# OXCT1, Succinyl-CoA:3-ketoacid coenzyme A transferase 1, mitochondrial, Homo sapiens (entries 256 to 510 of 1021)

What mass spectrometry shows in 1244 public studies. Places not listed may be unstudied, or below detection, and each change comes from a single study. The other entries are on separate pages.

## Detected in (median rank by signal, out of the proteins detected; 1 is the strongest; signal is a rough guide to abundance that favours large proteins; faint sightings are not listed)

- HEK293A cells — no. 850 of 4400 (1 study)
- peripheral blood leukemia cells — no. 960 of 5600 (3 studies, 740 to 1300)
- peripheral blood AML blasts — no. 950 of 5500 (1 study)
- medulloblastoma tumor — no. 1200 of 8300 (1 study)
- medulloblastoma — no. 1100 of 7700 (2 studies)
- GAMG cells — no. 1100 of 7000 (2 studies, 410 to 1800)
- acute myeloid leukemia cells — no. 850 of 4300 (1 study)
- regulatory T cells — no. 730 of 3100 (1 study)
- Purkinje cells — no. 760 of 3400 (1 study)
- pancreatic stellate cells — no. 670 of 2600 (2 studies, 660 to 680)
- BEAS-2B cells — no. 940 of 5100 (2 studies, 800 to 1100)
- Flp-In 293 cells — no. 1200 of 7700 (1 study)
- Ewing sarcoma cells — no. 1100 of 7300 (1 study)
- OV81.2 cells — no. 1100 of 7200 (1 study)
- gastric cancer cell lines — no. 1200 of 7500 (1 study)
- HK-2 cells — no. 910 of 4600 (2 studies, 460 to 1400)
- KG-1 cells — no. 1000 of 6000 (1 study)
- kidney tubules — no. 950 of 5000 (1 study)
- pheochromocytoma cells — no. 810 of 3600 (1 study)
- OCI-AML5 cells — no. 1000 of 5900 (1 study)
- hematopoietic stem cells — no. 800 of 3500 (1 study)
- LPS141 cells — no. 1100 of 6600 (1 study)
- EGI-1 cells — no. 1000 of 5800 (1 study)
- 22Rv1 cells — no. 980 of 5100 (8 studies, middle half 730 to 1200)
- kidney tubular epithelial cells — no. 1300 of 9200 (1 study)
- platelets — no. 790 of 3300 (6 studies, 480 to 1200)
- Kasumi-1 cells — no. 920 of 4500 (3 studies, 460 to 1100)
- SH-SY5Y cells — no. 1200 of 7300 (14 studies, middle half 980 to 1600)
- HFFF2 cells (Homo sapiens with Human betaherpesvirus 5) — no. 1100 of 6800 (1 study)
- OKF6/TERT1 cells — no. 900 of 4100 (1 study)
- KM12 cells — no. 1000 of 5500 (2 studies, 190 to 1900)
- KCNR cells — no. 1300 of 8700 (1 study)
- differentiated neurons — no. 790 of 3200 (1 study)
- QH cells — no. 840 of 3500 (1 study)
- U-87 MG cells — no. 1000 of 5200 (4 studies, 890 to 1300)
- C1R cells — no. 670 of 2200 (1 study)
- HPAC cells — no. 930 of 4300 (2 studies, 840 to 1000)
- U2OS cells — no. 1000 of 5400 (17 studies, middle half 820 to 1500)
- cerebral organoids — no. 1100 of 6100 (7 studies, 380 to 1400)
- blood platelets — no. 720 of 2600 (4 studies, 650 to 840)
- THP-1 cells (Homo sapiens with Semliki Forest virus) — no. 1000 of 4900 (1 study)
- CD3+ T cells — no. 800 of 3100 (1 study)
- Ramos cells — no. 970 of 4500 (5 studies, 640 to 2300)
- lymph node perfusate — no. 560 of 1500 (1 study)
- conventional CD4+ T cells — no. 790 of 3000 (1 study)
- SK-N-SH cells — no. 840 of 3300 (1 study)
- SCC13 cells — no. 960 of 4400 (1 study)
- iPSC-derived cortical neurons — no. 1100 of 5500 (2 studies, 280 to 1900)
- nasal epithelium ALI culture (Homo sapiens with Severe acute respiratory syndrome coronavirus 2) — no. 960 of 4300 (1 study)
- THP-1 macrophages (Homo sapiens with Vaccinia virus) — no. 1200 of 7200 (1 study)
- MAST109 cells — no. 1400 of 8700 (1 study)
- pleura — no. 1100 of 5500 (1 study)
- low-grade serous ovarian carcinoma cell lines — no. 1100 of 5500 (1 study)
- CD8+ T cells — no. 760 of 2600 (3 studies, 300 to 860)
- transplanted colon organoids — no. 1000 of 4700 (1 study)
- nasal epithelium ALI culture — no. 970 of 4300 (1 study)
- anus — no. 750 of 2600 (1 study)
- brown adipocytes — no. 820 of 3100 (1 study)
- WM239A cells — no. 1300 of 7200 (1 study)
- brain organoids (Homo sapiens with Oropouche virus) — no. 1100 of 5200 (1 study)
- TT cells — no. 1300 of 8100 (1 study)
- umbilical vein endothelial cells — no. 1100 of 5400 (5 studies, 620 to 1700)
- DU145 cells — no. 1200 of 6200 (2 studies, 1100 to 1200)
- double-positive cells — no. 1100 of 5800 (1 study)
- choroid plexus organoids — no. 1200 of 6300 (1 study)
- olfactory neuroepithelial cells — no. 820 of 2900 (1 study)
- NCH82 cells — no. 770 of 2600 (1 study)
- HEK293 cells — no. 1100 of 5300 (42 studies, middle half 800 to 1700)
- neuroepithelial stem cells — no. 870 of 3200 (1 study)
- testicular peritubular cells — no. 520 of 1200 (1 study)
- naive B cells — no. 880 of 3300 (2 studies, 630 to 1100)
- H9 embryonic stem cells — no. 1000 of 4600 (1 study)
- peripheral blood mononuclear cells — no. 1200 of 5900 (5 studies, 320 to 1900)
- dermal lymphatic endothelial cells — no. 1000 of 4600 (1 study)
- HMC3 cells — no. 1400 of 8100 (2 studies, 500 to 2300)
- prostate — no. 780 of 2500 (3 studies, 750 to 1500)
- BT-549 cells — no. 1200 of 5900 (4 studies, 770 to 1800)
- epidermal keratinocytes — no. 910 of 3400 (2 studies, 570 to 1200)
- UPMD2 cells — no. 880 of 3200 (1 study)
- NCI-H1975 cells — no. 1200 of 5500 (2 studies, 1100 to 1200)
- ERα-CALUX cells — no. 1100 of 4700 (1 study)
- LS174T cells — no. 1100 of 4700 (2 studies, 770 to 1400)
- patient-derived glioblastoma cells — no. 1000 of 4100 (1 study)
- SW480 cells — no. 1300 of 6700 (8 studies, middle half 1000 to 1600)
- glioma stem cells — no. 1300 of 7000 (3 studies, 990 to 1700)
- keratinocytes — no. 1000 of 4000 (5 studies, 810 to 1400)
- gingival fibroblasts (Homo sapiens with Human alphaherpesvirus 1) — no. 1100 of 5200 (1 study)
- aortic smooth muscle cells — no. 1200 of 5300 (1 study)
- MUTZ-3 cells — no. 1000 of 4200 (1 study)
- SupT1 cells — no. 770 of 2300 (1 study)
- Mast97 cells — no. 1500 of 8700 (1 study)
- soleus muscle — no. 1100 of 4700 (2 studies, 650 to 1500)
- SK-N-SH cells (Homo sapiens with Japanese encephalitis virus) — no. 910 of 3200 (1 study)
- esophagus — no. 940 of 3400 (5 studies, 550 to 1900)
- OVCAR-8 cells — no. 1300 of 6000 (3 studies, 1200 to 1600)
- intestinal epithelial cell monolayers — no. 1200 of 5500 (1 study)
- anterior lens capsule — no. 1200 of 5500 (1 study)
- bone marrow mesenchymal stromal cells — no. 1100 of 4800 (2 studies)
- SW1710 cells — no. 820 of 2500 (1 study)
- U1 cells (Homo sapiens with Human immunodeficiency virus 1) — no. 1300 of 6400 (1 study)
- bone marrow leukemic blasts — no. 760 of 2200 (1 study)
- hTERT-BJ-5ta fibroblasts — no. 790 of 2300 (1 study)
- SCC-25 cells — no. 930 of 3300 (1 study)
- endothelial colony forming cells — no. 1500 of 8300 (1 study)
- aortic endothelial cells — no. 1300 of 6100 (2 studies, 610 to 2000)
- thymus — no. 910 of 3100 (1 study)
- neural stem cells — no. 1500 of 8400 (2 studies, 1100 to 1900)
- iPSC-derived endothelial cells — no. 1400 of 6700 (1 study)
- liver sinusoidal endothelial cells — no. 1400 of 6800 (1 study)
- SK-N-BE(2)-C cells — no. 1100 of 4700 (1 study)
- intracellular in epithelial cells (Pseudomonas aeruginosa with Homo sapiens) — no. 1100 of 4200 (1 study)
- SK-N-SH cells (Homo sapiens with West Nile virus) — no. 950 of 3200 (1 study)
- OCI-AML2 cells — no. 1200 of 5200 (2 studies, 1100 to 1300)
- HSC-6 cells — no. 960 of 3200 (1 study)
- iPSC-derived podocytes — no. 980 of 3400 (1 study)
- mammary epithelial and breast cancer cell lines — no. 1100 of 4300 (1 study)
- QBI-293 cells — no. 1400 of 7000 (1 study)
- THP-1 cells — no. 1100 of 4400 (19 studies, middle half 1000 to 1400)
- MV4-11 cells — no. 1400 of 6300 (6 studies, 660 to 2500)
- enteroids — no. 1400 of 6300 (1 study)
- HT-1080 cells — no. 1600 of 8200 (3 studies, 1400 to 2100)
- breast cell lines — no. 830 of 2300 (1 study)
- SK-N-BE(2) cells — no. 1400 of 6600 (2 studies, 1300 to 1500)
- EOL-1 cells — no. 1300 of 5900 (1 study)
- RMG-1 cells — no. 870 of 2500 (1 study)
- iPSC-derived macrophages — no. 1600 of 9100 (1 study)
- dermal fibroblasts — no. 1300 of 5300 (10 studies, middle half 1100 to 1900)
- SU.86.86 cells — no. 1500 of 7900 (1 study)
- meningioma — no. 700 of 1600 (2 studies, 380 to 1000)
- MCF10A cells — no. 1200 of 4500 (10 studies, middle half 790 to 1500)
- cholangiocytes — no. 1500 of 7500 (1 study)
- embryonic stem cells — no. 1500 of 7100 (6 studies, 1000 to 2800)
- iPSC-derived midbrain progenitor cells — no. 1400 of 6700 (1 study)
- adipose-derived stem cells — no. 970 of 3100 (1 study)
- HEL cells — no. 1300 of 5500 (1 study)
- metastatic tumor — no. 800 of 2100 (1 study)
- HUVEC-CS cells — no. 1400 of 5900 (1 study)
- AC16 cells — no. 1400 of 6500 (2 studies)
- umbilical cord blood — no. 820 of 2200 (1 study)
- BLM cells — no. 1600 of 7700 (1 study)
- NCI-H838 cells — no. 990 of 3100 (1 study)
- Patu-T cells — no. 930 of 2800 (1 study)
- SK-MEL-147 cells — no. 1600 of 8000 (1 study)
- dermal microvascular endothelial cells — no. 1500 of 6700 (2 studies, 1000 to 1900)
- HCC1937 cells — no. 1100 of 4100 (1 study)
- DAOY cells — no. 1400 of 5900 (2 studies, 900 to 1900)
- honeycomb cyst airway — no. 1100 of 3500 (1 study)
- activated CD4+ T cells — no. 1100 of 3400 (1 study)
- induced pluripotent stem cells — no. 1500 of 7200 (19 studies, middle half 1200 to 1900)
- OVCAR-3 cells — no. 1700 of 8700 (2 studies, 580 to 2800)
- pancreatic tumor — no. 1600 of 8200 (2 studies, 1400 to 1900)
- SK-N-BE(2) cells (Homo sapiens with Human alphaherpesvirus 3) — no. 1400 of 5600 (1 study)
- NCI-H1568 cells — no. 1500 of 7200 (1 study)
- glioblastoma cells — no. 1100 of 3600 (7 studies, 350 to 2900)
- dental pulp — no. 540 of 870 (1 study)
- K562 cells — no. 1400 of 5900 (20 studies, middle half 1000 to 1900)
- tubulointerstitium — no. 660 of 1300 (1 study)
- gingival epithelial cells — no. 620 of 1100 (1 study)
- BJ-5ta cells — no. 1500 of 6400 (1 study)
- differentiated SH-SY5Y cells — no. 670 of 1300 (1 study)
- NBL-S cells — no. 1100 of 3900 (1 study)
- coronary artery — no. 550 of 880 (1 study)
- tonsil — no. 1100 of 3600 (2 studies, 780 to 1400)
- MM6 cells — no. 1400 of 5900 (1 study)
- HLE-B3 cells — no. 1300 of 4600 (1 study)
- leukemic stem/progenitor cells — no. 1600 of 7800 (1 study)
- K029A cells — no. 1500 of 6600 (1 study)
- thrombus — no. 650 of 1200 (1 study)
- infrarenal aorta — no. 900 of 2300 (1 study)
- ovarian clear cell carcinoma cells — no. 1500 of 6100 (1 study)
- induced regulatory T cells — no. 1100 of 3500 (1 study)
- colon mucosa — no. 1200 of 3700 (4 studies, 760 to 1400)
- colon goblet cells — no. 1500 of 6800 (1 study)
- neural progenitor cells — no. 1400 of 5700 (5 studies, 770 to 1800)
- pluripotent stem cell-derived neurons — no. 1200 of 4100 (1 study)
- N/TERT keratinocytes — no. 1300 of 4700 (1 study)
- organotypic epidermis — no. 1600 of 6700 (1 study)
- AML blasts — no. 1400 of 5800 (2 studies, 1000 to 1900)
- HCT116 cells — no. 1400 of 5400 (31 studies, middle half 1200 to 1600)
- SCaBER cells — no. 1400 of 5400 (1 study)
- alveolar type 2 epithelial cells — no. 970 of 2600 (1 study)
- 1321N1 cells — no. 2000 of 11000 (1 study)
- SGBS preadipocytes — no. 980 of 2600 (1 study)
- seminal vesicle — no. 820 of 1800 (1 study)
- meibomian gland carcinoma cells — no. 1200 of 3800 (1 study)
- DLD-1 cells — no. 1300 of 4600 (7 studies, 810 to 2200)
- BE(2)-C cells — no. 1400 of 5400 (2 studies, 770 to 2100)
- skin — no. 1100 of 3400 (9 studies, middle half 820 to 1600)
- iPSC-derived microglia — no. 1600 of 6700 (2 studies, 1100 to 2100)
- lung — no. 1400 of 4700 (7 studies, 340 to 2200)
- COR-L24 cells — no. 1800 of 8500 (1 study)
- PNT1A cells — no. 1400 of 5300 (1 study)
- A2780 cells — no. 1700 of 7300 (3 studies, 1400 to 2800)
- induced hepatocytes — no. 1500 of 5900 (1 study)
- monocytes (Homo sapiens with Zika virus) — no. 1100 of 2800 (1 study)
- Mono-Mac-6 cells — no. 1500 of 6000 (1 study)
- SK-N-SH cells (Homo sapiens with Severe acute respiratory syndrome coronavirus 2) — no. 1400 of 4600 (1 study)
- MIA PaCa-2 cells — no. 1500 of 5600 (10 studies, middle half 1200 to 2000)
- HUVEC — no. 1600 of 6300 (6 studies, 1000 to 2500)
- NCI-H1650 cells — no. 1200 of 3300 (1 study)
- ReN-derived astrocytes — no. 960 of 2300 (1 study)
- THP-1 macrophages — no. 1500 of 5500 (7 studies, 1200 to 2400)
- THP-1 cells (Homo sapiens with Mycobacterium marinum) — no. 1100 of 3100 (1 study)
- mesenchymal stem cells — no. 1400 of 4800 (4 studies, 780 to 1500)
- C-28/I2 cells — no. 1200 of 3800 (1 study)
- fibroblastic foci — no. 1000 of 2700 (1 study)
- HFFF-TERT fibroblasts (Homo sapiens with Vaccinia virus) — no. 1700 of 6900 (2 studies, 1500 to 1800)
- tumor pericytes — no. 1500 of 5600 (1 study)
- pancreatic stroma — no. 910 of 2000 (1 study)
- stem cell-derived cerebral organoids — no. 1500 of 5600 (1 study)
- adrenal gland — no. 1600 of 6300 (3 studies, 780 to 1800)
- colon — no. 1300 of 4300 (8 studies, middle half 880 to 1600)
- bone marrow mesenchymal progenitor cells — no. 1200 of 3500 (1 study)
- WPMY-1 cells — no. 1100 of 3100 (1 study)
- HFFF-TERT fibroblasts — no. 1700 of 6900 (2 studies, 1500 to 1900)
- neuroblastoma cells — no. 1300 of 3800 (1 study)
- gingiva — no. 780 of 1400 (1 study)
- RPE1 cells — no. 1300 of 3800 (4 studies, 980 to 1500)
- HFFF-TERT fibroblasts (Homo sapiens with human cytomegalovirus) — no. 1600 of 5800 (1 study)
- CFPAC-1 cells — no. 980 of 2300 (1 study)
- HFF-1 cells (Homo sapiens with Human betaherpesvirus 5) — no. 1500 of 5100 (1 study)
- A375 cells — no. 1600 of 5900 (14 studies, middle half 1300 to 1900)
- trophectoderm stem cells — no. 1100 of 3000 (1 study)
- skin mast cells — no. 1100 of 2900 (1 study)
- MelJuSo cells — no. 1500 of 5000 (2 studies, 1300 to 1700)
- Caco-2 cells (Homo sapiens with Severe acute respiratory syndrome coronavirus 2) — no. 1700 of 6300 (2 studies, 1000 to 2300)
- Capan-2 cells — no. 1500 of 4900 (1 study)
- germinal vesicle oocytes — no. 1600 of 6000 (1 study)
- coronary artery smooth muscle cells — no. 1300 of 3600 (2 studies, 980 to 1500)
- Hs 766T cells — no. 1100 of 2700 (1 study)
- brain endothelial cells — no. 1900 of 8500 (1 study)
- imBMEP-A cells — no. 1200 of 3500 (1 study)
- granulosa cells — no. 1300 of 4000 (4 studies, 1200 to 1700)
- pancreatic β-like cell spheroids — no. 1000 of 2400 (1 study)
- fibroblasts (Homo sapiens with Murine respirovirus) — no. 1800 of 7300 (1 study)
- HPNE cells — no. 1500 of 4900 (1 study)
- Burkitt lymphoma tumor — no. 1500 of 4900 (1 study)
- adipose tissue mast cells — no. 1200 of 3000 (1 study)
- A431/CCKBR cells — no. 1300 of 3500 (1 study)
- WM-266-4 cells — no. 1100 of 2500 (1 study)
- kidney endothelial cells — no. 2000 of 8500 (1 study)
- HMEC-1 cells — no. 1200 of 3300 (1 study)
- fibroblasts — no. 1600 of 5700 (6 studies, 1100 to 2000)
- MDA-MB-231-LM2 cells — no. 1600 of 5600 (1 study)
- hTERT RPE-1 cells — no. 1800 of 7100 (3 studies, 1100 to 2000)
- hepatic stellate cells — no. 1700 of 6400 (1 study)
- dermal interstitial fluid — no. 780 of 1300 (1 study)
- 3D bone model — no. 1300 of 3300 (1 study)
- RD cells (Homo sapiens with Enterovirus A71) — no. 1100 of 2600 (1 study)
- myoblasts — no. 970 of 2000 (1 study)
- MOLM-13 cells — no. 1500 of 4800 (4 studies, 860 to 2400)
- A1847 cells — no. 1500 of 4400 (1 study)
- head and neck squamous cell carcinoma tumor — no. 2100 of 9200 (1 study)
- bronchoalveolar lavage fluid — no. 1500 of 4600 (1 study)
- HEK293T cells — no. 1600 of 5400 (39 studies, middle half 1000 to 2100)